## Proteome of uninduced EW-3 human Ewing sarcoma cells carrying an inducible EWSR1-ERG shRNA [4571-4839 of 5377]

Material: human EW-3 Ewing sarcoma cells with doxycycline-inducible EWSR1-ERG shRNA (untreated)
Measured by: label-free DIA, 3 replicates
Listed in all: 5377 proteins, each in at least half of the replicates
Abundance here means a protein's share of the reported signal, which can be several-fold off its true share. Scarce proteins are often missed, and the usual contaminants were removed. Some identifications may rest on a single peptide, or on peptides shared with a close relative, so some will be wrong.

| rank | symbol | protein id | name | share (ppm) |
| --- | --- | --- | --- | --- |
| 4571 | DDX49 | Q9Y6V7 | Probable ATP-dependent RNA helicase DDX49 | 5 |
| 4572 | STK24 | Q9Y6E0 | Serine/threonine-protein kinase 24 | 5 |
| 4573 | DIP2B | Q9P265 | Disco-interacting protein 2 homolog B | 5 |
| 4574 | MTCL1 | Q9Y4B5 | Microtubule cross-linking factor 1 | 5 |
| 4575 | SFT2D3 | Q587I9 | Vesicle transport protein SFT2C | 5 |
| 4576 | CORO1A | P31146 | Coronin-1A | 5 |
| 4577 | H1-3 | P16402 | Histone H1.3 | 5 |
| 4578 | NAA20 | P61599 | N-alpha-acetyltransferase 20 | 5 |
| 4579 | PLXNA1 | Q9UIW2 | Plexin-A1 | 4.9 |
| 4580 | UBE2D2 | P62837 | Ubiquitin-conjugating enzyme E2 D2 | 4.9 |
| 4581 | LSR | Q86X29 | Lipolysis-stimulated lipoprotein receptor | 4.9 |
| 4582 | R3HDM1 | Q15032 | R3H domain-containing protein 1 | 4.9 |
| 4583 | TTI2 | Q6NXR4 | TELO2-interacting protein 2 | 4.9 |
| 4584 | SYF2 | O95926 | Pre-mRNA-splicing factor SYF2 | 4.9 |
| 4585 | PRORP | O15091 | Mitochondrial ribonuclease P catalytic subunit | 4.9 |
| 4586 | SYNGR2 | O43760 | Synaptogyrin-2 | 4.9 |
| 4587 | POLRMT | O00411 | DNA-directed RNA polymerase, mitochondrial | 4.8 |
| 4588 | PLXDC1 | Q8IUK5 | Plexin domain-containing protein 1 | 4.8 |
| 4589 | RBM6 | P78332 | RNA-binding protein 6 | 4.8 |
| 4590 | ROR2 | Q01974 | Tyrosine-protein kinase transmembrane receptor ROR2 | 4.8 |
| 4591 | PLPP2 | O43688 | Phospholipid phosphatase 2 | 4.8 |
| 4592 | SNX4 | O95219 | Sorting nexin-4 | 4.8 |
| 4593 | CCNL1 | Q9UK58 | Cyclin-L1 | 4.8 |
| 4594 | IKBKG | Q9Y6K9 | NF-kappa-B essential modulator | 4.8 |
| 4595 | VTI1A | Q96AJ9 | Vesicle transport through interaction with t-SNAREs homolog 1A | 4.8 |
| 4596 | RBM45 | Q8IUH3 | RNA-binding protein 45 | 4.8 |
| 4597 | PAM16 | Q9Y3D7 | Mitochondrial import inner membrane translocase subunit TIM16 | 4.7 |
| 4598 | FTL | P02792 | Ferritin light chain | 4.7 |
| 4599 | CEP41 | Q9BYV8 | Centrosomal protein of 41 kDa | 4.7 |
| 4600 | JADE2 | Q9NQC1 | E3 ubiquitin-protein ligase Jade-2 | 4.7 |
| 4601 | MARK3 | P27448 | MAP/microtubule affinity-regulating kinase 3 | 4.7 |
| 4602 | CLIC5 | Q9NZA1 | Chloride intracellular channel protein 5 | 4.7 |
| 4603 | ATG14 | Q6ZNE5 | Beclin 1-associated autophagy-related key regulator | 4.7 |
| 4604 | CPQ | Q9Y646 | Carboxypeptidase Q | 4.7 |
| 4605 | STX10 | O60499 | Syntaxin-10 | 4.7 |
| 4606 | MAOA | P21397 | Amine oxidase [flavin-containing] A | 4.7 |
| 4607 | MYL12A | P19105 | Myosin regulatory light chain 12A | 4.7 |
| 4608 | NACA4P | Q9BZK3 | Putative nascent polypeptide-associated complex subunit alpha-like protein | 4.7 |
| 4609 | SSBP3 | Q9BWW4 | Single-stranded DNA-binding protein 3 | 4.7 |
| 4610 | UBE3B | Q7Z3V4 | Ubiquitin-protein ligase E3B | 4.7 |
| 4611 | PRAMEF12 | O95522 | PRAME family member 12 | 4.7 |
| 4612 | ALKBH5 | Q6P6C2 | RNA demethylase ALKBH5 | 4.7 |
| 4613 | TBPL1 | P62380 | TATA box-binding protein-like 1 | 4.7 |
| 4614 | PRPF40B | Q6NWY9 | Pre-mRNA-processing factor 40 homolog B | 4.7 |
| 4615 | GNAS | Q5JWF2 | Guanine nucleotide-binding protein G(s) subunit alpha isoforms XLas | 4.6 |
| 4616 | SNX15 | Q9NRS6 | Sorting nexin-15 | 4.6 |
| 4617 | MTERF3 | Q96E29 | Transcription termination factor 3, mitochondrial | 4.6 |
| 4618 | ZNF581 | Q9P0T4 | Zinc finger protein 581 | 4.6 |
| 4619 | CSPG4 | Q6UVK1 | Chondroitin sulfate proteoglycan 4 | 4.6 |
| 4620 | PEA15 | Q15121 | Astrocytic phosphoprotein PEA-15 | 4.6 |
| 4621 | MED15 | Q96RN5 | Mediator of RNA polymerase II transcription subunit 15 | 4.6 |
| 4622 | CDC42EP1 | Q00587 | Cdc42 effector protein 1 | 4.6 |
| 4623 | HPCAL1 | P37235 | Hippocalcin-like protein 1 | 4.6 |
| 4624 | CUEDC2 | Q9H467 | CUE domain-containing protein 2 | 4.6 |
| 4625 | STX5 | Q13190 | Syntaxin-5 | 4.6 |
| 4626 | TANGO2 | Q6ICL3 | Transport and Golgi organization protein 2 homolog | 4.5 |
| 4627 | CCS | O14618 | Copper chaperone for superoxide dismutase | 4.5 |
| 4628 | EIF1AX | P47813 | Eukaryotic translation initiation factor 1A, X-chromosomal | 4.5 |
| 4629 | FIG4 | Q92562 | Polyphosphoinositide phosphatase | 4.5 |
| 4630 | ERCC5 | P28715 | DNA excision repair protein ERCC-5 | 4.5 |
| 4631 | WDR55 | Q9H6Y2 | WD repeat-containing protein 55 | 4.5 |
| 4632 | MTMR14 | Q8NCE2 | Phosphatidylinositol-3,5-bisphosphate 3-phosphatase MTMR14 | 4.5 |
| 4633 | KGD4 | P82909 | Alpha-ketoglutarate dehydrogenase component 4 | 4.5 |
| 4634 | FUNDC2 | Q9BWH2 | FUN14 domain-containing protein 2 | 4.4 |
| 4635 | TRMT11 | Q7Z4G4 | tRNA (guanine(10)-N(2))-methyltransferase TRMT11 | 4.4 |
| 4636 | QSOX2 | Q6ZRP7 | Sulfhydryl oxidase 2 | 4.4 |
| 4637 | COQ8B | Q96D53 | Atypical kinase COQ8B, mitochondrial | 4.4 |
| 4638 | TACC1 | O75410 | Transforming acidic coiled-coil-containing protein 1 | 4.4 |
| 4639 | MCFD2 | Q8NI22 | Multiple coagulation factor deficiency protein 2 | 4.4 |
| 4640 | HDAC3 | O15379 | Histone deacetylase 3 | 4.4 |
| 4641 | ERCC6L | Q2NKX8 | DNA excision repair protein ERCC-6-like | 4.4 |
| 4642 | SKP2 | Q13309 | S-phase kinase-associated protein 2 | 4.4 |
| 4643 | NDC80 | O14777 | Kinetochore protein NDC80 homolog | 4.4 |
| 4644 | SNF8 | Q96H20 | Vacuolar-sorting protein SNF8 | 4.4 |
| 4645 | DCTD | P32321 | Deoxycytidylate deaminase | 4.4 |
| 4646 | OAS3 | Q9Y6K5 | 2'-5'-oligoadenylate synthase 3 | 4.4 |
| 4647 | HACD2 | Q6Y1H2 | Very-long-chain (3R)-3-hydroxyacyl-CoA dehydratase 2 | 4.4 |
| 4648 | ATP2B3 | Q16720 | Plasma membrane calcium-transporting ATPase 3 | 4.4 |
| 4649 | RAB22A | Q9UL26 | Ras-related protein Rab-22A | 4.4 |
| 4650 | CXXC1 | Q9P0U4 | CXXC-type zinc finger protein 1 | 4.4 |
| 4651 | THADA | Q6YHU6 | tRNA (32-2'-O)-methyltransferase regulator THADA | 4.4 |
| 4652 | SCN7A | Q01118 | Sodium channel protein type 7 subunit alpha | 4.4 |
| 4653 | DUOX1 | Q9NRD9 | Dual oxidase 1 | 4.3 |
| 4654 | NUDT19 | A8MXV4 | Acyl-coenzyme A diphosphatase NUDT19 | 4.3 |
| 4655 | FAHD2A | Q96GK7 | Oxaloacetate tautomerase FAHD2A, mitochondrial | 4.3 |
| 4656 | PHF12 | Q96QT6 | PHD finger protein 12 | 4.3 |
| 4657 | TEAD1 | P28347 | Transcriptional enhancer factor TEF-1 | 4.3 |
| 4658 | ARHGAP21 | Q5T5U3 | Rho GTPase-activating protein 21 | 4.3 |
| 4659 | LTBP1 | Q14766 | Latent-transforming growth factor beta-binding protein 1 | 4.3 |
| 4660 | DHODH | Q02127 | Dihydroorotate dehydrogenase (quinone), mitochondrial | 4.3 |
| 4661 | KRTCAP2 | Q8N6L1 | Dolichyl-diphosphooligosaccharide--protein glycosyltransferase subunit KCP2 | 4.3 |
| 4662 | BPGM | P07738 | Bisphosphoglycerate mutase | 4.3 |
| 4663 | ITPRID2 | P28290 | Protein ITPRID2 | 4.3 |
| 4664 | GPC6 | Q9Y625 | Glypican-6 | 4.3 |
| 4665 | APTX | Q7Z2E3 | Aprataxin | 4.3 |
| 4666 | PJA2 | O43164 | E3 ubiquitin-protein ligase Praja-2 | 4.3 |
| 4667 | METTL9 | Q9H1A3 | Protein-L-histidine N-pros-methyltransferase | 4.2 |
| 4668 | WRN | Q14191 | Bifunctional 3'-5' exonuclease/ATP-dependent helicase WRN | 4.2 |
| 4669 | HAUS6 | Q7Z4H7 | HAUS augmin-like complex subunit 6 | 4.2 |
| 4670 | RAB3B | P20337 | Ras-related protein Rab-3B | 4.2 |
| 4671 | ADGRA3 | Q8IWK6 | Adhesion G protein-coupled receptor A3 | 4.2 |
| 4672 | ZFPL1 | O95159 | Zinc finger protein-like 1 | 4.2 |
| 4673 | LIMD1 | Q9UGP4 | LIM domain-containing protein 1 | 4.2 |
| 4674 | EVC | P57679 | EvC complex member EVC | 4.2 |
| 4675 | RRAS2 | P62070 | Ras-related protein R-Ras2 | 4.2 |
| 4676 | ANKRD28 | O15084 | Serine/threonine-protein phosphatase 6 regulatory ankyrin repeat subunit A | 4.2 |
| 4677 | TPM2 | P07951 | Tropomyosin beta chain | 4.2 |
| 4678 | TAF7 | Q15545 | Transcription initiation factor TFIID subunit 7 | 4.2 |
| 4679 | GLTP | Q9NZD2 | Glycolipid transfer protein | 4.2 |
| 4680 | CD101 | Q93033 | Immunoglobulin superfamily member 2 | 4.2 |
| 4681 | MT-ATP8 | P03928 | ATP synthase F(0) complex subunit 8 | 4.2 |
| 4682 | TMEM9 | Q9P0T7 | Proton-transporting V-type ATPase complex assembly regulator TMEM9 | 4.2 |
| 4683 | MTX3 | Q5HYI7 | Metaxin-3 | 4.2 |
| 4684 | CLIC2 | O15247 | Chloride intracellular channel protein 2 | 4.2 |
| 4685 | PNISR | Q8TF01 | Arginine/serine-rich protein PNISR | 4.2 |
| 4686 | SLC39A14 | Q15043 | Metal cation symporter ZIP14 | 4.2 |
| 4687 | CXCR4 | P61073 | C-X-C chemokine receptor type 4 | 4.1 |
| 4688 | GOLPH3L | Q9H4A5 | Golgi phosphoprotein 3-like | 4.1 |
| 4689 | PPP1R2 | P41236 | Protein phosphatase inhibitor 2 | 4.1 |
| 4690 | PKP2 | Q99959 | Plakophilin-2 | 4.1 |
| 4691 | RABL3 | Q5HYI8 | Rab-like protein 3 | 4.1 |
| 4692 | BRD8 | Q9H0E9 | Bromodomain-containing protein 8 | 4.1 |
| 4693 | TMEM179B | Q7Z7N9 | Transmembrane protein 179B | 4.1 |
| 4694 | BCL7B | Q9BQE9 | B-cell CLL/lymphoma 7 protein family member B | 4.1 |
| 4695 | RAB8B | Q92930 | Ras-related protein Rab-8B | 4.1 |
| 4696 | RNF113A | O15541 | E3 ubiquitin-protein ligase RNF113A | 4.1 |
| 4697 | RRP7A | Q9Y3A4 | Ribosomal RNA-processing protein 7 homolog A | 4.1 |
| 4698 | RBMX2 | Q9Y388 | RNA-binding motif protein, X-linked 2 | 4.1 |
| 4699 | EP300 | Q09472 | Histone acetyltransferase p300 | 4.1 |
| 4700 | QRSL1 | Q9H0R6 | Glutamyl-tRNA(Gln) amidotransferase subunit A, mitochondrial | 4.1 |
| 4701 | SMAD2 | Q15796 | Mothers against decapentaplegic homolog 2 | 4.1 |
| 4702 | STARD7 | Q9NQZ5 | StAR-related lipid transfer protein 7, mitochondrial | 4.1 |
| 4703 | NHSL3 | Q9P206 | NHS-like protein 3 | 4.1 |
| 4704 | TMEM256 | Q8N2U0 | Transmembrane protein 256 | 4.1 |
| 4705 | DDX59 | Q5T1V6 | Probable ATP-dependent RNA helicase DDX59 | 4.1 |
| 4706 | PPTC7 | Q8NI37 | Protein phosphatase PTC7 homolog | 4 |
| 4707 | CD63 | P08962 | CD63 antigen | 4 |
| 4708 | CCDC158 | Q5M9N0 | Coiled-coil domain-containing protein 158 | 4 |
| 4709 | TOR1B | O14657 | Torsin-1B | 4 |
| 4710 | KIF21B | O75037 | Kinesin-like protein KIF21B | 4 |
| 4711 | AVEN | Q9NQS1 | Cell death regulator Aven | 4 |
| 4712 | DDX55 | Q8NHQ9 | ATP-dependent RNA helicase DDX55 | 4 |
| 4713 | MRTFB | Q9ULH7 | Myocardin-related transcription factor B | 4 |
| 4714 | MSMO1 | Q15800 | Methylsterol monooxygenase 1 | 4 |
| 4715 | FYB1 | O15117 | FYN-binding protein 1 | 4 |
| 4716 | MT-CO3 | P00414 | Cytochrome c oxidase subunit 3 | 4 |
| 4717 | RMC1 | Q96DM3 | Regulator of MON1-CCZ1 complex | 4 |
| 4718 | COX7C | P15954 | Cytochrome c oxidase subunit 7C, mitochondrial | 4 |
| 4719 | NEPRO | Q6NW34 | Nucleolus and neural progenitor protein | 4 |
| 4720 | POGLUT1 | Q8NBL1 | Protein O-glucosyltransferase 1 | 4 |
| 4721 | ZCRB1 | Q8TBF4 | Zinc finger CCHC-type and RNA-binding motif-containing protein 1 | 4 |
| 4722 | FHL5 | Q5TD97 | Four and a half LIM domains protein 5 | 4 |
| 4723 | DDB2 | Q92466 | DNA damage-binding protein 2 | 4 |
| 4724 | PHKG2 | P15735 | Phosphorylase b kinase gamma catalytic chain, liver/testis isoform | 3.9 |
| 4725 | CCNB2 | O95067 | G2/mitotic-specific cyclin-B2 | 3.9 |
| 4726 | UQCC2 | Q9BRT2 | Ubiquinol-cytochrome c reductase complex assembly factor 2 | 3.9 |
| 4727 | NAAA | Q02083 | N-acylethanolamine-hydrolyzing acid amidase | 3.9 |
| 4728 | YIPF5 | Q969M3 | Protein YIPF5 | 3.9 |
| 4729 | CEP97 | Q8IW35 | Centrosomal protein of 97 kDa | 3.9 |
| 4730 | ACBD6 | Q9BR61 | Acyl-CoA-binding domain-containing protein 6 | 3.9 |
| 4731 | CD151 | P48509 | CD151 antigen | 3.9 |
| 4732 | CETN2 | P41208 | Centrin-2 | 3.9 |
| 4733 | SV2B | Q7L1I2 | Synaptic vesicle glycoprotein 2B | 3.9 |
| 4734 | RTL8C | A6ZKI3 | Retrotransposon Gag-like protein 8C | 3.8 |
| 4735 | RLF | Q13129 | Zinc finger protein Rlf | 3.8 |
| 4736 | LYST | Q99698 | Lysosomal-trafficking regulator | 3.8 |
| 4737 | RAI1 | Q7Z5J4 | Retinoic acid-induced protein 1 | 3.8 |
| 4738 | ADA | P00813 | Adenosine deaminase | 3.8 |
| 4739 | EBF3 | Q9H4W6 | Transcription factor COE3 | 3.8 |
| 4740 | LEPROTL1 | O95214 | Leptin receptor overlapping transcript-like 1 | 3.8 |
| 4741 | TERF2 | Q15554 | Telomeric repeat-binding factor 2 | 3.8 |
| 4742 | KDELR1 | P24390 | ER lumen protein-retaining receptor 1 | 3.8 |
| 4743 | PNPLA2 | Q96AD5 | Patatin-like phospholipase domain-containing protein 2 | 3.8 |
| 4744 | CSRP2 | Q16527 | Cysteine and glycine-rich protein 2 | 3.8 |
| 4745 | COL4A5 | P29400 | Collagen alpha-5(IV) chain | 3.8 |
| 4746 | RETREG2 | Q8NC44 | Reticulophagy regulator 2 | 3.8 |
| 4747 | MPHOSPH8 | Q99549 | M-phase phosphoprotein 8 | 3.8 |
| 4748 | YIPF3 | Q9GZM5 | Protein YIPF3 | 3.8 |
| 4749 | MBD2 | Q9UBB5 | Methyl-CpG-binding domain protein 2 | 3.8 |
| 4750 | ARHGEF18 | Q6ZSZ5 | Rho guanine nucleotide exchange factor 18 | 3.8 |
| 4751 | MTHFSD | Q2M296 | Methenyltetrahydrofolate synthase domain-containing protein | 3.8 |
| 4752 | PTPN7 | P35236 | Tyrosine-protein phosphatase non-receptor type 7 | 3.8 |
| 4753 | UNC119 | Q13432 | Protein unc-119 homolog A | 3.8 |
| 4754 | BCL2L1 | Q07817 | Bcl-2-like protein 1 | 3.7 |
| 4755 | POLR2L | P62875 | DNA-directed RNA polymerases I, II, and III subunit RPABC5 | 3.7 |
| 4756 | NAT1 | P18440 | Arylamine N-acetyltransferase 1 | 3.7 |
| 4757 | MX2 | P20592 | Interferon-induced GTP-binding protein Mx2 | 3.7 |
| 4758 | DCAF6 | Q58WW2 | DDB1- and CUL4-associated factor 6 | 3.7 |
| 4759 | CYBB | P04839 | NADPH oxidase 2 | 3.7 |
| 4760 | GLRX5 | Q86SX6 | Glutaredoxin-related protein 5, mitochondrial | 3.7 |
| 4761 | LTBR | P36941 | Tumor necrosis factor receptor superfamily member 3 | 3.7 |
| 4762 | MEN1 | O00255 | Menin | 3.7 |
| 4763 | RASAL2 | Q9UJF2 | Ras GTPase-activating protein nGAP | 3.7 |
| 4764 | EHBP1 | Q8NDI1 | EH domain-binding protein 1 | 3.7 |
| 4765 | OARD1 | Q9Y530 | ADP-ribose glycohydrolase OARD1 | 3.7 |
| 4766 | ABHD11 | Q8NFV4 | sn-1-specific diacylglycerol lipase ABHD11 | 3.7 |
| 4767 | TOP3A | Q13472 | DNA topoisomerase 3-alpha | 3.7 |
| 4768 | GSTA2 | P09210 | Glutathione S-transferase A2 | 3.7 |
| 4769 | UQCRH | P07919 | Cytochrome b-c1 complex subunit 6, mitochondrial | 3.7 |
| 4770 | TCP11L1 | Q9NUJ3 | T-complex protein 11-like protein 1 | 3.6 |
| 4771 | REXO4 | Q9GZR2 | RNA exonuclease 4 | 3.6 |
| 4772 | ASRGL1 | Q7L266 | Isoaspartyl peptidase/L-asparaginase | 3.6 |
| 4773 | Mgu | P10746 | Uroporphyrinogen-III synthase | 3.6 |
| 4774 | NMI | Q13287 | N-myc-interactor | 3.6 |
| 4775 | GINS3 | Q9BRX5 | DNA replication complex GINS protein PSF3 | 3.6 |
| 4776 | TMEM41B | Q5BJD5 | Transmembrane protein 41B | 3.6 |
| 4777 | SLC44A2 | Q8IWA5 | Choline transporter-like protein 2 | 3.6 |
| 4778 | FBXL19 | Q6PCT2 | F-box/LRR-repeat protein 19 | 3.5 |
| 4779 | EPHB2 | P29323 | Ephrin type-B receptor 2 | 3.5 |
| 4780 | SCUBE3 | Q8IX30 | Signal peptide, CUB and EGF-like domain-containing protein 3 | 3.5 |
| 4781 | SLC25A17 | O43808 | Peroxisomal membrane protein PMP34 | 3.5 |
| 4782 | C18orf21 | Q32NC0 | UPF0711 protein C18orf21 | 3.5 |
| 4783 | OS9 | Q13438 | Protein OS-9 | 3.5 |
| 4784 | DIAPH2 | O60879 | Protein diaphanous homolog 2 | 3.5 |
| 4785 | ERLEC1 | Q96DZ1 | Endoplasmic reticulum lectin 1 | 3.5 |
| 4786 | DNAJC17 | Q9NVM6 | DnaJ homolog subfamily C member 17 | 3.5 |
| 4787 | AKT1 | P31749 | RAC-alpha serine/threonine-protein kinase | 3.5 |
| 4788 | TMA7 | Q9Y2S6 | Translation machinery-associated protein 7 | 3.5 |
| 4789 | SH3BGRL | O75368 | Adapter SH3BGRL | 3.5 |
| 4790 | COX7B | P24311 | Cytochrome c oxidase subunit 7B, mitochondrial | 3.5 |
| 4791 | ZNF318 | Q5VUA4 | Zinc finger protein 318 | 3.5 |
| 4792 | NME2P1 | O60361 | Putative nucleoside diphosphate kinase | 3.5 |
| 4793 | CDC20 | Q12834 | Cell division cycle protein 20 homolog | 3.5 |
| 4794 | WASHC3 | Q9Y3C0 | WASH complex subunit 3 | 3.5 |
| 4795 | CAMK1 | Q14012 | Calcium/calmodulin-dependent protein kinase type 1 | 3.5 |
| 4796 | TRAPPC1 | Q9Y5R8 | Trafficking protein particle complex subunit 1 | 3.4 |
| 4797 | SLAIN1 | Q8ND83 | SLAIN motif-containing protein 1 | 3.4 |
| 4798 | IL16 | Q14005 | Pro-interleukin-16 | 3.4 |
| 4799 | NOTCH2 | Q04721 | Neurogenic locus notch homolog protein 2 | 3.4 |
| 4800 | ZCCHC17 | Q9NP64 | Zinc finger CCHC domain-containing protein 17 | 3.4 |
| 4801 | RPS27L | Q71UM5 | Ribosomal protein eS27-like | 3.4 |
| 4802 | C2orf49 | Q9BVC5 | Ashwin | 3.4 |
| 4803 | ABL2 | P42684 | Tyrosine-protein kinase ABL2 | 3.4 |
| 4804 | HOOK1 | Q9UJC3 | Protein Hook homolog 1 | 3.4 |
| 4805 | MID1 | O15344 | E3 ubiquitin-protein ligase Midline-1 | 3.4 |
| 4806 | FAR1 | Q8WVX9 | Fatty acyl-CoA reductase 1 | 3.4 |
| 4807 | EIF4EBP1 | Q13541 | Eukaryotic translation initiation factor 4E-binding protein 1 | 3.4 |
| 4808 | FSD1 | Q9BTV5 | Fibronectin type III and SPRY domain-containing protein 1 | 3.4 |
| 4809 | PTPN14 | Q15678 | Tyrosine-protein phosphatase non-receptor type 14 | 3.4 |
| 4810 | RBMXL1 | Q96E39 | RNA binding motif protein, X-linked-like-1 | 3.4 |
| 4811 | ZNF280D | Q6N043 | Zinc finger protein 280D | 3.3 |
| 4812 | WASHC2A | Q641Q2 | WASH complex subunit 2A | 3.3 |
| 4813 | DNASE1L1 | P49184 | Deoxyribonuclease-1-like 1 | 3.3 |
| 4814 | ODF2 | Q5BJF6 | Outer dense fiber protein 2 | 3.3 |
| 4815 | APPL2 | Q8NEU8 | DCC-interacting protein 13-beta | 3.3 |
| 4816 | RNF169 | Q8NCN4 | E3 ubiquitin-protein ligase RNF169 | 3.3 |
| 4817 | VPS26C | O14972 | Vacuolar protein sorting-associated protein 26C | 3.3 |
| 4818 | MAPRE3 | Q9UPY8 | Microtubule-associated protein RP/EB family member 3 | 3.3 |
| 4819 | PLOD2 | O00469 | Procollagen-lysine,2-oxoglutarate 5-dioxygenase 2 | 3.3 |
| 4820 | ALDH1B1 | P30837 | Aldehyde dehydrogenase X, mitochondrial | 3.3 |
| 4821 | RXRA | P19793 | Retinoic acid receptor RXR-alpha | 3.3 |
| 4822 | KLHL22 | Q53GT1 | Kelch-like protein 22 | 3.3 |
| 4823 | NFKB2 | Q00653 | Nuclear factor NF-kappa-B p100 subunit | 3.3 |
| 4824 | ORC1 | Q13415 | Origin recognition complex subunit 1 | 3.3 |
| 4825 | SH3BGRL3 | Q9H299 | SH3 domain-binding glutamic acid-rich-like protein 3 | 3.3 |
| 4826 | HLTF | Q14527 | Helicase-like transcription factor | 3.2 |
| 4827 | KCTD15 | Q96SI1 | BTB/POZ domain-containing protein KCTD15 | 3.2 |
| 4828 | SFSWAP | Q12872 | Splicing factor, suppressor of white-apricot homolog | 3.2 |
| 4829 | BSDC1 | Q9NW68 | BSD domain-containing protein 1 | 3.2 |
| 4830 | DENND5A | Q6IQ26 | DENN domain-containing protein 5A | 3.2 |
| 4831 | CSNK1E | P49674 | Casein kinase I isoform epsilon | 3.2 |
| 4832 | MED27 | Q6P2C8 | Mediator of RNA polymerase II transcription subunit 27 | 3.2 |
| 4833 | TEX9 | Q8N6V9 | Testis-expressed protein 9 | 3.2 |
| 4834 | CHMP1A | Q9HD42 | Charged multivesicular body protein 1a | 3.2 |
| 4835 | ZNF197 | O14709 | Zinc finger protein 197 | 3.2 |
| 4836 | INTS8 | Q75QN2 | Integrator complex subunit 8 | 3.2 |
| 4837 | MIB2 | Q96AX9 | E3 ubiquitin-protein ligase MIB2 | 3.2 |
| 4838 | DCUN1D3 | Q8IWE4 | DCN1-like protein 3 | 3.2 |
| 4839 | PTP4A2 | Q12974 | Protein tyrosine phosphatase type IVA 2 | 3.2 |